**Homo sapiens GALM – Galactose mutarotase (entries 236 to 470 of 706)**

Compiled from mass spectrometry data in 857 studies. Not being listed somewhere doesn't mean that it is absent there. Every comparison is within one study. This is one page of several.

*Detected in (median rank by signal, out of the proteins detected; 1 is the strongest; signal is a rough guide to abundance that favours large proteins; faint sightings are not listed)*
* lung alveoli	no. 1100 of 1700 (1 study)
* peripheral blood mononuclear cells	no. 2200 of 5900 (5 studies, 990 to 2800)
* Huh-7 Lunet cells	no. 1500 of 2700 (1 study)
* pelvis	no. 2100 of 5400 (1 study)
* T-ALL cells	no. 2400 of 7500 (1 study)
* MEL202 R625G-DEG cells	no. 2500 of 7900 (1 study)
* nasal mucosa	no. 1800 of 4000 (1 study)
* SK-MEL-2 cells	no. 2300 of 6600 (1 study)
* frontal cortex	no. 2100 of 5500 (2 studies, 1600 to 2600)
* pancreatic β-like cell spheroids	no. 1400 of 2400 (1 study)
* meningioma	no. 1300 of 2100 (1 study)
* pancreatic islets	no. 2000 of 4700 (3 studies, 920 to 2300)
* UPMD2 cells	no. 1600 of 3200 (1 study)
* gingival crevicular fluid (Homo sapiens with microbial community)	no. 1400 of 2500 (1 study)
* PC-3 cells	no. 2200 of 5800 (10 studies, middle half 1700 to 2700)
* anus	no. 1500 of 2600 (1 study)
* CaOV3 cells	no. 2100 of 5000 (1 study)
* muscle-tendon tissue	no. 1600 of 3000 (1 study)
* SW480 cells	no. 2400 of 6900 (7 studies, 1100 to 3200)
* left ventricle	no. 2100 of 5000 (5 studies, 1500 to 2500)
* heart	no. 1700 of 3500 (4 studies, 1200 to 2500)
* gingival fibroblasts (Homo sapiens with Human alphaherpesvirus 1)	no. 2100 of 5200 (1 study)
* osteoblasts	no. 2500 of 7100 (1 study)
* iPSC-derived podocytes	no. 1700 of 3400 (1 study)
* cytotrophoblast progenitor cells	no. 1600 of 2900 (1 study)
* ascending colon	no. 1400 of 2300 (1 study)
* melanoma	no. 2300 of 6100 (2 studies, 1500 to 3100)
* HPAF-II cells	no. 1800 of 3400 (2 studies, 960 to 2500)
* THP-1 cells	no. 2300 of 5900 (10 studies, middle half 1700 to 3000)
* jejunal enteroids	no. 2500 of 6700 (1 study)
* Calu-3 cells (Homo sapiens with Severe acute respiratory syndrome coronavirus 2)	no. 2600 of 7400 (4 studies, 1900 to 3800)
* A549-ACE2 cells (Homo sapiens with Severe acute respiratory syndrome coronavirus 2)	no. 2300 of 6000 (2 studies, 1900 to 2800)
* A549-ACE2 cells	no. 2300 of 6000 (2 studies, 1900 to 2800)
* colon cancer cells	no. 2400 of 6100 (1 study)
* OCI-AML3 cells	no. 2000 of 4300 (3 studies, 1600 to 3500)
* T47D cells	no. 2000 of 4300 (6 studies, 1300 to 3000)
* Huh7 cells (Homo sapiens with Severe acute respiratory syndrome coronavirus 2)	no. 2300 of 5900 (2 studies, 1000 to 3700)
* SK-MEL-28 cells	no. 3200 of 11000 (1 study)
* CCRF-CEM cells	no. 1900 of 3600 (1 study)
* AGS cells	no. 2200 of 5300 (3 studies, 1500 to 2600)
* Flp-In 293 cells	no. 2700 of 7700 (1 study)
* PSN1 cells	no. 2900 of 8900 (1 study)
* ABC-1 cells	no. 1800 of 3300 (1 study)
* KURAMOCHI cells	no. 2200 of 5100 (1 study)
* A549 cells (Homo sapiens with Severe acute respiratory syndrome coronavirus 2)	no. 2100 of 4500 (3 studies, 1400 to 2400)
* IGROV1 cells	no. 2300 of 5200 (1 study)
* tonsil	no. 1900 of 3600 (2 studies, 1000 to 2700)
* iPSC-derived myoblasts	no. 2400 of 5700 (1 study)
* colon submucosa/wall	no. 1700 of 3000 (1 study)
* SH-SY5Y cells	no. 2700 of 7500 (12 studies, middle half 2300 to 3500)
* olfactory bulb	no. 1800 of 3300 (1 study)
* OECM-1 cells	no. 2600 of 6700 (1 study)
* exocrine pancreas parenchyma	no. 1600 of 2500 (1 study)
* sperm	no. 2200 of 5000 (5 studies, 910 to 2700)
* HFFF-TERT fibroblasts (Homo sapiens with Human betaherpesvirus 5)	no. 2700 of 7000 (2 studies, 1800 to 3500)
* esophagus	no. 2500 of 5900 (2 studies, 2400 to 2500)
* white matter	no. 2300 of 5200 (2 studies, 1200 to 3400)
* HEK293 cells	no. 2600 of 6800 (36 studies, middle half 2200 to 3100)
* BeWo b30 cells	no. 2000 of 4000 (1 study)
* LM3 cells	no. 2300 of 5300 (1 study)
* MCF-7 cells	no. 2700 of 7300 (10 studies, middle half 1400 to 3900)
* stem cell-derived islets	no. 2200 of 4700 (1 study)
* foreskin fibroblasts	no. 2700 of 7200 (1 study)
* neuroepithelial stem cells	no. 1800 of 3200 (1 study)
* A549 cells (Homo sapiens with Simian adenovirus Y25 with Severe acute respiratory syndrome coronavirus 2)	no. 2600 of 6400 (1 study)
* Calu-3 cells	no. 2800 of 7400 (2 studies, 2400 to 3200)
* double-positive cells	no. 2500 of 5800 (1 study)
* blood neutrophils	no. 2100 of 4000 (6 studies, 1000 to 2400)
* HCC1937 cells	no. 2100 of 4100 (1 study)
* coronary artery smooth muscle cells	no. 1900 of 3400 (1 study)
* fibroblasts (Homo sapiens with human cytomegalovirus)	no. 2700 of 6600 (1 study)
* 1321N1 cells	no. 3400 of 11000 (1 study)
* pancreatic neuroendocrine neoplasm	no. 2700 of 7000 (1 study)
* cultured adipocytes	no. 2500 of 6000 (1 study)
* LS180 cells	no. 3400 of 11000 (1 study)
* OMM2.5 cells	no. 1900 of 3400 (1 study)
* skin	no. 2300 of 4700 (5 studies, 940 to 2800)
* PC-3 and PC-3M cells	no. 1700 of 2600 (1 study)
* pleura	no. 2500 of 5500 (1 study)
* IMR-90 cells	no. 2900 of 7500 (1 study)
* KM12SM cells	no. 2700 of 6700 (1 study)
* SW480 and SW620 cells	no. 2000 of 3700 (1 study)
* iPSC-derived cardioids	no. 2300 of 4600 (1 study)
* WI-38 cells	no. 1700 of 2500 (1 study)
* NCI-H929 cells	no. 3100 of 8500 (1 study)
* T-REx-293 cells	no. 2800 of 7100 (2 studies, 2500 to 3200)
* PANC-1 cells	no. 3000 of 7800 (3 studies, 2700 to 4100)
* DU145 cells	no. 2700 of 6200 (2 studies, 2200 to 3200)
* head and neck squamous cell carcinoma tumor	no. 3300 of 9200 (1 study)
* neutrophils	no. 2400 of 5000 (1 study)
* AC16 cells	no. 2800 of 6500 (2 studies, 2000 to 3500)
* K029A cells	no. 2800 of 6600 (1 study)
* thymus	no. 1900 of 3100 (1 study)
* bone marrow mesenchymal stromal cells	no. 2600 of 5800 (1 study)
* NALM-6 cells	no. 3100 of 8100 (1 study)
* SNU-387 cells	no. 2700 of 6300 (2 studies, 2600 to 2900)
* Hs 578T cells	no. 2600 of 5500 (1 study)
* prostate tumor orthograft (Homo sapiens with Mus musculus)	no. 1900 of 3000 (1 study)
* telencephalic organoids	no. 2700 of 5900 (1 study)
* pluripotent stem cells	no. 2600 of 5600 (1 study)
* substantia nigra	no. 2500 of 5200 (1 study)
* NCI-H1975 cells	no. 2600 of 5500 (2 studies, 1400 to 3800)
* brain	no. 2500 of 5100 (3 studies, 2300 to 3500)
* medulloblastoma	no. 3000 of 7700 (2 studies, 1800 to 4300)
* MO3.13 cells	no. 2000 of 3200 (1 study)
* HCCLM3 cells	no. 2700 of 5800 (1 study)
* right ventricle myocardium	no. 1800 of 2600 (1 study)
* U-87 MG cells	no. 2500 of 5200 (4 studies, 1600 to 3300)
* bone marrow plasma cells	no. 2500 of 4900 (2 studies, 2400 to 2500)
* cardiac microtissues	no. 1900 of 2800 (1 study)
* A549 cells (Homo sapiens with Influenza B virus)	no. 2600 of 5300 (1 study)
* THP-1 cells (Homo sapiens with Semliki Forest virus)	no. 2500 of 4900 (1 study)
* embryonic stem cells	no. 3200 of 8100 (4 studies, 2200 to 3900)
* mammary epithelial and breast cancer cell lines	no. 2300 of 4300 (1 study)
* iPSC-derived cardiomyocyte differentiation culture	no. 2300 of 4400 (1 study)
* SNU-C5 cells (Homo sapiens with Escherichia coli)	no. 3400 of 9100 (1 study)
* neural stem cells	no. 3300 of 8400 (2 studies, 1900 to 4700)
* NT2-D1 cells	no. 2500 of 4800 (1 study)
* QBI-293 cells	no. 3000 of 7000 (1 study)
* H4 neuroglioma cells	no. 2100 of 3500 (1 study)
* brainstem organoids	no. 2000 of 3000 (1 study)
* GAMG cells	no. 3000 of 7000 (2 studies, 2000 to 3900)
* HEK293T cells	no. 2800 of 6300 (28 studies, middle half 1900 to 3300)
* embryoid bodies	no. 3100 of 7200 (1 study)
* Ishikawa cells	no. 2600 of 5400 (2 studies, 2400 to 2900)
* gastric cancer cell lines	no. 3100 of 7500 (1 study)
* SNU-C5 cells	no. 3200 of 8000 (1 study)
* trophectoderm stem cells	no. 2000 of 3000 (1 study)
* NCI-H2030 cells	no. 2800 of 5600 (2 studies, 2300 to 3200)
* parietal cortex	no. 2300 of 3700 (1 study)
* induced pluripotent stem cells	no. 3300 of 7700 (12 studies, middle half 2900 to 4100)
* bronchial epithelial cells	no. 2300 of 3700 (1 study)
* glioblastoma tumor	no. 2100 of 3100 (1 study)
* NCI-H660 cells	no. 3600 of 9500 (1 study)
* LX-2 cells	no. 3200 of 7300 (2 studies, 2500 to 3900)
* lentoid bodies	no. 3500 of 8700 (1 study)
* GSC456 glioblastoma stem cells	no. 3200 of 7000 (1 study)
* LUHMES cells	no. 2600 of 4700 (2 studies, 2500 to 2700)
* dentate gyrus	no. 2600 of 4900 (1 study)
* LPS141 cells	no. 3100 of 6600 (1 study)
* HFFF-TERT fibroblasts (Homo sapiens with human cytomegalovirus)	no. 2900 of 5800 (1 study)
* EOL-1 cells	no. 2900 of 5900 (1 study)
* DLD-1 cells	no. 3400 of 7800 (4 studies, 2600 to 4000)
* SKOV3-IP1 cells	no. 3000 of 6300 (1 study)
* neurons	no. 2900 of 5800 (1 study)
* cancer cell lines	no. 3100 of 6600 (1 study)
* BT-474 cells	no. 2600 of 4800 (1 study)
* P12-ICHIKAWA cells	no. 2200 of 3300 (1 study)
* A549 cells (Homo sapiens with Human adenovirus C serotype 5)	no. 2900 of 5600 (1 study)
* ARPE-19 cells	no. 3200 of 6600 (2 studies, 2300 to 4000)
* cortical organoids	no. 2900 of 5400 (2 studies, 1700 to 4100)
* myotubes	no. 2700 of 4800 (1 study)
* EGI-1 cells	no. 3000 of 5800 (1 study)
* U937 cells	no. 3400 of 7300 (1 study)
* HMEC-1 cells	no. 2300 of 3300 (1 study)
* BLM cells	no. 3500 of 7700 (1 study)
* cardiac endothelial cells	no. 3700 of 8400 (1 study)
* DAOY cells	no. 3400 of 7000 (1 study)
* HCT116 cells	no. 3200 of 6300 (19 studies, middle half 2600 to 3800)
* SK-BR-3 cells	no. 3000 of 5700 (2 studies, 2900 to 3200)
* HAP1 cells	no. 3400 of 7100 (9 studies, middle half 3100 to 3900)
* skeletal muscle myotubes	no. 2400 of 3600 (1 study)
* U2OS cells	no. 3000 of 5400 (3 studies, 2400 to 3400)
* HD-MB03 cells	no. 2700 of 4300 (2 studies, 2300 to 3100)
* occipital artery	no. 2600 of 4200 (1 study)
* testis	no. 3100 of 5700 (1 study)
* SK-N-SH cells (Homo sapiens with Severe acute respiratory syndrome coronavirus 2)	no. 2800 of 4600 (1 study)
* Huh7 xenograft tumor (Homo sapiens with Mus musculus)	no. 2700 of 4400 (1 study)
* Ramos cells	no. 3100 of 5500 (2 studies, 2600 to 3500)
* differentiated neural progenitor cells	no. 3200 of 5900 (1 study)
* Burkitt lymphoma tumor	no. 2900 of 4900 (1 study)
* MDA-MB-231 cells	no. 3100 of 5700 (15 studies, middle half 2200 to 3400)
* stem cell-derived cerebral organoids	no. 3100 of 5600 (1 study)
* LS1034 cells	no. 3700 of 7900 (1 study)
* fibroblasts	no. 3300 of 6000 (2 studies, 2800 to 3700)
* PNT1A cells	no. 3100 of 5300 (1 study)
* bone marrow mesenchymal stem cells	no. 3500 of 7100 (1 study)
* urothelial tumoroids	no. 2600 of 3800 (1 study)
* MM6 cells	no. 3300 of 5900 (1 study)
* glioma stem cells	no. 3900 of 8500 (2 studies, 3500 to 4300)
* mobilized peripheral blood CD34+ cells	no. 3900 of 8300 (1 study)
* pancreatic stellate cells	no. 2800 of 4200 (1 study)
* A2780 cells	no. 3700 of 7600 (2 studies, 3200 to 4300)
* occipital cortex	no. 2700 of 3800 (1 study)
* prefrontal cortex	no. 4000 of 8500 (1 study)
* 293T cells	no. 3700 of 7600 (1 study)
* fibroblasts (Homo sapiens with Murine respirovirus)	no. 3700 of 7300 (1 study)
* Mono-Mac-6 cells	no. 3300 of 6000 (1 study)
* cardiac fibroblasts	no. 2700 of 3900 (1 study)
* HaCaT cells	no. 4000 of 8400 (3 studies, 3700 to 4500)
* 293T cells (Homo sapiens with Severe acute respiratory syndrome coronavirus 2)	no. 3800 of 7600 (1 study)
* blood platelets	no. 2800 of 4100 (1 study)
* iPSC-derived astrocytes	no. 3600 of 6900 (3 studies, 2900 to 4000)
* SW1990 cells	no. 3700 of 7000 (1 study)
* renal proximal tubular epithelial cells	no. 3800 of 7500 (1 study)
* renal proximal tubular epithelial cells (Homo sapiens with BK polyomavirus)	no. 3800 of 7500 (1 study)
* Capan-2 cells	no. 3100 of 4900 (1 study)
* iPSC-derived cardiomyocytes	no. 3400 of 6000 (7 studies, 1100 to 4200)
* mammary xenograft tumor (Homo sapiens with Mus musculus)	no. 4000 of 8100 (1 study)
* SKM-1 cells	no. 3500 of 6000 (1 study)
* neural progenitor cells	no. 3700 of 6700 (2 studies, 2200 to 5200)
* osteosarcoma cells	no. 3800 of 7100 (1 study)
* HK-2 cells (Homo sapiens with Severe acute respiratory syndrome coronavirus 2)	no. 3000 of 4300 (1 study)
* HUVEC	no. 4200 of 8500 (3 studies, 3200 to 4200)
* keratinocytes	no. 3000 of 4300 (1 study)
* A673 cells	no. 3500 of 5900 (2 studies, 2700 to 4300)
* coronary artery endothelial cells	no. 3200 of 4800 (2 studies, 3100 to 3200)
* iPSC-derived astrocytes (Homo sapiens with JC polyomavirus)	no. 4000 of 7600 (1 study)
* bile duct	no. 3100 of 4600 (1 study)
* interventricular septum	no. 3400 of 5400 (1 study)
* Hep3B2.1-7 cells	no. 3800 of 6600 (1 study)
* lung endothelial cells	no. 4300 of 8500 (1 study)
* BT-549 cells	no. 3600 of 5900 (2 studies, 2700 to 4500)
* iPSC-derived neurons	no. 4100 of 7500 (2 studies, 3500 to 4600)
* mesangial cells	no. 3900 of 6800 (1 study)
* SaOS-2 cells	no. 3900 of 7000 (1 study)
* endothelial colony forming cells	no. 4300 of 8300 (1 study)
* NCI-H292 cells	no. 3700 of 6000 (1 study)
* kidney endothelial cells	no. 4400 of 8500 (1 study)
* medulloblastoma tumor	no. 4300 of 8300 (1 study)
* HPNE cells	no. 3400 of 4900 (1 study)
* hippocampus	no. 3300 of 4800 (1 study)
* induced neurons	no. 4300 of 7800 (2 studies, 3400 to 5100)
* SNU-423 cells	no. 3900 of 6600 (1 study)
* 22Rv1 cells	no. 3700 of 5900 (2 studies, 3200 to 4200)
* iPSC-derived cardiac cells	no. 4000 of 6800 (1 study)
* prostate cancer cells	no. 4800 of 9600 (1 study)
* RKO cells	no. 4100 of 7100 (4 studies, 3300 to 4800)
* KM12L4a cells	no. 3700 of 5600 (1 study)
* HCT-15 cells	no. 3800 of 5900 (2 studies, 3300 to 4200)
* SET-2 cells	no. 3800 of 5900 (1 study)
* HFFF-TERT fibroblasts	no. 4100 of 6900 (2 studies, 3400 to 4700)
* OVCAR-8 cells	no. 3900 of 6000 (1 study)
* urothelial cells (Homo sapiens with BK polyomavirus)	no. 4300 of 7500 (1 study)
* urothelial cells	no. 4300 of 7500 (1 study)